Mus musculus Syn2, Synapsin-2

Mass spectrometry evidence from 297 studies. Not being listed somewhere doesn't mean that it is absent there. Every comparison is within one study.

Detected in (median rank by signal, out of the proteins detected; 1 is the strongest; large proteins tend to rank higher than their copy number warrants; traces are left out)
- midbrain  no. 53 of 5100 (1 study)
- medial prefrontal cortex  no. 44 of 2400 (1 study)
- hippocampal CA pyramidal cell layer  no. 63 of 3800 (1 study)
- corpus callosum  no. 76 of 5100 (2 studies, 41 to 110)
- hippocampus  no. 70 of 4000 (50 studies, middle half 41 to 110)
- nucleus accumbens  no. 52 of 1700 (4 studies, 41 to 82)
- striatum  no. 90 of 4700 (11 studies, middle half 76 to 130)
- brain  no. 88 of 4400 (48 studies, middle half 65 to 170)
- hippocampal neurons  no. 120 of 7300 (2 studies, 56 to 180)
- caudate putamen  no. 54 of 1500 (1 study)
- hippocampal graft (Homo sapiens with Mus musculus)  no. 140 of 7600 (1 study)
- medial forebrain bundle  no. 61 of 1500 (1 study)
- hypothalamus  no. 99 of 3600 (10 studies, middle half 81 to 160)
- dentate gyrus granule cell layer  no. 100 of 3700 (1 study)
- cortex  no. 91 of 2500 (5 studies, 51 to 160)
- dentate gyrus  no. 110 of 3800 (2 studies, 40 to 190)
- prefrontal cortex  no. 140 of 5600 (4 studies, 64 to 240)
- thalamus  no. 140 of 5200 (2 studies, 90 to 180)
- cultured hippocampal neurons  no. 130 of 4400 (1 study)
- cerebral cortex  no. 130 of 4500 (15 studies, middle half 92 to 240)
- ventral tegmental area  no. 120 of 3200 (1 study)
- ventral mesencephalon  no. 84 of 1500 (1 study)
- frontal cortex  no. 150 of 4200 (3 studies, 35 to 160)
- motor cortex  no. 100 of 2100 (1 study)
- olfactory bulb  no. 140 of 3600 (3 studies, 110 to 190)
- mixed forebrain culture  no. 150 of 3300 (1 study)
- brainstem  no. 200 of 5000 (2 studies, 140 to 260)
- Purkinje cells  no. 180 of 2600 (1 study)
- suprachiasmatic nucleus  no. 140 of 1500 (1 study)
- forebrain  no. 250 of 4700 (2 studies, 94 to 400)
- femur  no. 290 of 6200 (1 study)
- somatosensory cortex  no. 59 of 250 (1 study)
- cerebellum  no. 220 of 3400 (13 studies, middle half 180 to 320)
- hippocampal slice culture  no. 160 of 1800 (1 study)
- pelvis  no. 330 of 6100 (1 study)
- spinal cord  no. 280 of 3300 (6 studies, 200 to 410)
- cortico-hippocampal neurons  no. 310 of 3800 (1 study)
- primary neurons  no. 410 of 5000 (2 studies, 330 to 490)
- circle of Willis  no. 390 of 4000 (1 study)
- forearm bone  no. 600 of 6400 (1 study)
- cortical neurons  no. 650 of 4900 (9 studies, middle half 460 to 1400)
- MIN6 cells  no. 1200 of 8300 (1 study)
- cerebral microvessels  no. 670 of 2300 (1 study)
- large intestine  no. 1500 of 7300 (1 study)
- Neuro-2a cells  no. 1600 of 6900 (3 studies, 840 to 2600)
- small mesenteric artery  no. 630 of 1100 (1 study)
- retina  no. 1200 of 3800 (14 studies, middle half 940 to 1400)
- neural retina  no. 1600 of 6200 (2 studies, 1500 to 1600)
- astrocytes  no. 1800 of 6800 (2 studies, 1200 to 2400)
- forebrain excitatory neurons  no. 1700 of 4700 (1 study)
- dorsal root ganglion  no. 2200 of 7900 (3 studies, 1500 to 3900)
- pancreatic islets  no. 2500 of 8400 (3 studies, 1900 to 2800)
- brain endothelial cells  no. 2200 of 6400 (2 studies, 1100 to 3300)
- small intestine  no. 2000 of 5200 (1 study)
- sciatic nerve  no. 2200 of 6400 (5 studies, 960 to 3700)
- GT1-7 cells  no. 1800 of 3700 (1 study)
- right atrium  no. 2200 of 5500 (2 studies, 1800 to 2500)
- peripheral nerve  no. 1700 of 2900 (1 study)
- cortical neurons (Mus musculus with West Nile virus)  no. 2200 of 4800 (1 study)
- inhibitory forebrain neurons  no. 2200 of 3800 (1 study)
- stomach  no. 3100 of 7700 (3 studies, 1500 to 3600)
- microglia  no. 2800 of 6100 (8 studies, middle half 1700 to 4300)
- intestine  no. 3200 of 8000 (1 study)
- cecum  no. 2400 of 4200 (1 study)
- left atrium  no. 2700 of 5300 (2 studies, 2200 to 3300)
- submandibular gland  no. 2400 of 3900 (1 study)
- brown adipose tissue  no. 3000 of 5400 (4 studies, 2600 to 5400)
- sublingual gland  no. 2600 of 3900 (1 study)
- heart left ventricle  no. 3000 of 5100 (1 study)
- embryonic cerebral cortex  no. 3400 of 6200 (2 studies, 2800 to 3900)
- adipose tissue  no. 3500 of 6500 (1 study)
- cortical cultures  no. 2900 of 4200 (1 study)
- spinal cord stem cell cultures  no. 3100 of 4900 (1 study)
- subcutaneous white adipose tissue  no. 3800 of 7100 (2 studies, 2800 to 4800)
- right ventricle  no. 3200 of 4900 (2 studies, 3100 to 3200)
- colon  no. 4400 of 8800 (3 studies, 3800 to 5800)
- lung  no. 4300 of 7900 (3 studies, 3600 to 6300)
- proximal colon  no. 3700 of 5900 (1 study)
- thoracic aorta  no. 4300 of 7900 (1 study)
- pancreas  no. 4200 of 7400 (2 studies, 2900 to 5500)
- distal colon  no. 3800 of 6000 (1 study)
- spinal cord neural stem cells  no. 3700 of 5400 (1 study)
- NSC-34 cells  no. 4100 of 6300 (1 study)
- subcutaneous adipose tissue  no. 4200 of 6200 (2 studies, 2500 to 5800)
- gonadal adipose tissue  no. 4400 of 6400 (1 study)
- ileum  no. 4200 of 6100 (1 study)
- kidney  no. 4900 of 7300 (2 studies, 4500 to 5300)

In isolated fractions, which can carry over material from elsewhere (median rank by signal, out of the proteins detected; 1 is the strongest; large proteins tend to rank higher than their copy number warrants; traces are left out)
- striatum synaptosomes, synaptosomes  no. 26 of 2500 (1 study)
- hippocampus, FACS-sorted mossy fiber synaptosomes  no. 32 of 2400 (1 study)
- hippocampus, P2 membrane fraction  no. 38 of 2900 (1 study)
- cerebral cortex, synaptosomes  no. 64 of 6400 (2 studies, 55 to 72)
- hippocampus, synaptosomes  no. 50 of 3900 (6 studies, 33 to 80)
- hippocampus, synaptic membranes  no. 48 of 2900 (1 study)
- hippocampus, cytosol  no. 86 of 7800 (1 study)
- cerebral cortex, synaptoneurosomes  no. 74 of 5500 (2 studies, 57 to 92)
- synaptosomes  no. 51 of 2300 (2 studies, 48 to 54)
- cerebral cortex, cytosol  no. 100 of 8200 (1 study)
- hippocampus, soluble fraction  no. 45 of 1500 (1 study)
- brain, synaptoneurosomes  no. 77 of 4300 (1 study)
- cerebral cortex, synaptic fraction  no. 51 of 1700 (1 study)
- brain, synaptosomes  no. 57 of 1800 (1 study)
- brain, membranes  no. 84 of 3700 (4 studies, 70 to 110)
- striatum, synaptic membranes  no. 88 of 2700 (2 studies, 50 to 120)
- cerebellum, synaptic membranes  no. 96 of 3000 (1 study)
- striatum, extracellular vesicles  no. 51 of 790 (1 study)
- brain, synaptic vesicles  no. 100 of 3100 (1 study)
- prefrontal cortex, synaptic membranes  no. 100 of 3100 (1 study)
- cortical neuron neurites, neurites  no. 130 of 4500 (1 study)
- striatum, synaptosomes  no. 130 of 4300 (2 studies, 71 to 180)
- striatum, synaptic mitochondria  no. 64 of 1000 (1 study)
- inferior colliculus, synaptosome-enriched P2 fraction  no. 150 of 4700 (1 study)
- cortical neurons, membranes  no. 94 of 1900 (1 study)
- brain, mitochondria  no. 130 of 2400 (3 studies, 110 to 140)
- cerebral cortex, synaptic membranes  no. 92 of 1100 (1 study)
- forebrain, integral membranes  no. 140 of 1900 (1 study)
- brain, amyloid plaques  no. 87 of 610 (1 study)
- cortical neuron soma, soma  no. 310 of 5800 (1 study)
- hippocampus, plaque penumbra 2  no. 89 of 440 (1 study)
- brain and spinal cord, myelin  no. 280 of 4400 (1 study)
- striatum, crude synaptosomes  no. 130 of 830 (1 study)
- hippocampus, plaque penumbra 1  no. 94 of 360 (1 study)
- brain, extracellular vesicles  no. 200 of 1300 (5 studies, 130 to 670)
- brain, myelin  no. 150 of 640 (3 studies, 140 to 210)
- hippocampus, autophagic vesicles  no. 280 of 1800 (1 study)
- cerebellar neurons, axons  no. 250 of 1100 (1 study)
- brain, nucleus  no. 570 of 3100 (1 study)
- spinal cord, insoluble fraction  no. 700 of 3800 (1 study)
- retina, membranes  no. 880 of 4200 (1 study)
- frontal cortex, synaptosomes  no. 880 of 3100 (1 study)
- brain microvessels, microvascular fragments  no. 1700 of 9100 (1 study)

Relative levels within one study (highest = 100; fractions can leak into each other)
- right atrium 100, right ventricle 43, left atrium 38, left ventricle 25
- brain 100, liver 15, kidney 12
- hippocampus 100, cerebral cortex 69, cerebellum 48
- brain 100, liver 15, kidney 10
- brain 100, large intestine 4, stomach 4, small intestine 3, down to kidney 1
- dorsal spinal cord 100, sciatic nerve 6, dorsal root ganglion 6, paw skin 1
- hippocampus 100, frontal cortex 75, septum 75, striatum 70, down to cerebellum 41

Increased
- brain of C57BL/6J mice | 4 weeks vs 1 week of age | 4.6x (n=9)
- neocortex lysate of CD-1 mice | P0 vs E17 | 1.7x (n=3)

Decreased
- laser-microdissected brain tissue regions of mice | amyloid plaques of APPPS1-21 mice vs regions of non-transgenic littermates | 1.7x (n=6)
- interscapular brown adipose tissue of mice | high-fat diet vs normal chow diet | 1.6x (n=4)
- decellularized extracellular matrix of colon from mice | DSS colitis day 10 vs healthy | 2.7x (n=5)
- decellularized extracellular matrix of colon from mice | DSS colitis day 38 vs healthy | 6.1x (n=5)
- decellularized extracellular matrix of colon from mice | DSS colitis day 80 vs healthy | 2.3x (n=5)
- duodenum of adult MCPT5WT x ST2f/f littermate control mice | Hpb infection (day 14) vs naive, in control mice | 1.6x (n=4)
- duodenum of adult MCPT5Cre x ST2f/f mast cell ST2 conditional knockout mice | Hpb infection (day 14) vs naive, in mast cell ST2 cKO mice | 1.8x (n=4)
- heart tissue of mice | heterozygous Chchd10 mutant knock-in vs wild type | 1.4x (n=4)
- liver of mice | high-fat diet vs normal chow diet | 1.5x (n=8)
- YFP-high sorted Purkinje neurons of mice | Mfn2 knockout vs control, at 8 weeks | 1.6x (n=3)
- sorted male germ cells from mouse testis | early pachytene vs zygotene spermatocytes | 2.5x (n=3)
- synaptic membrane fraction from striatum of mice | glutamatergic neuron-specific Fbxo7 knockout vs wild type | 1.9x (n=3)
- superior mesenteric artery of 14-week-old mice | smooth muscle-specific LRP1 knockout vs wild type | quantified only in wild type (n=4)

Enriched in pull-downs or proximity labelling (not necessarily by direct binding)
- streptavidin pull-downs from L3-L5 dorsal root ganglia of adult mice fed biotin water | Advillin-Cre TurboID vs Cre-negative control, both given biotin water | quantified only in TurboID neurons (n=8)

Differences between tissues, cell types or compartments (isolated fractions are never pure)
- Mus musculus brain | MDVs vs parental mitochondria, PINK1 wild-type | 4.3x lower (n=3)
- Mus musculus brain | MDVs vs parental mitochondria, PINK1 knockout | 6.4x lower (n=3)
- Mus musculus | brain capillary fraction vs whole brain lysate | 3.6x lower (n=4)
- Mus musculus | isolated brain endothelial cells vs full brain tissue | 69x lower (n=4)
- Mus musculus | cerebellum vs frontal cortex | 1.9x lower (n=8)
- Mus musculus | dorsal spinal cord vs dorsal root ganglia | 17x higher (n=6)
- Mus musculus | kidney vs brain | 8.7x lower (n=2)
- Mus musculus | kidney vs brain | 10x lower (n=2)
- Mus musculus | liver vs brain | 6.5x lower (n=2)
- heart tissue of mice | right atrium vs right ventricle | 2.1x higher (n=3)
- Mus musculus | telencephalon vs cerebellum | 1.4x higher (n=4)

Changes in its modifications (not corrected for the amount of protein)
- S10 phosphorylation (Q64332): cultured hippocampal neurons from mouse embryos (DIV21) | high KCl (56 mM, 5 min) vs low KCl (5.6 mM, 5 min) | 1.4x higher (n=4)
- S420 phosphorylation (Q64332): hippocampus of adult male C57BL/6N mice | pilocarpine-induced status epilepticus vs mock treatment, both 4 h after, diazepam given to both | 2.1x lower (n=4)
- S426 phosphorylation (Q64332): hippocampus of adult male C57BL/6N mice | pilocarpine-induced status epilepticus vs mock treatment, both 4 h after, diazepam given to both | 1.7x lower (n=4)
- S438 phosphorylation (Q64332): hippocampus of adult male C57BL/6N mice | pilocarpine-induced status epilepticus vs mock treatment, both 4 h after, diazepam given to both | 2.3x lower (n=4)
- S53 phosphorylation (Q64332): cultured hippocampal neurons from mouse embryos (DIV21) | high KCl (56 mM, 5 min) vs low KCl (5.6 mM, 5 min) | 1.3x lower (n=4)
- T422 phosphorylation (Q64332): hippocampus of adult male C57BL/6N mice | pilocarpine-induced status epilepticus vs mock treatment, both 4 h after, diazepam given to both | 1.7x lower (n=4)
- T432 phosphorylation (Q64332): hippocampus of adult male C57BL/6N mice | pilocarpine-induced status epilepticus vs mock treatment, both 4 h after, diazepam given to both | 2.4x lower (n=4)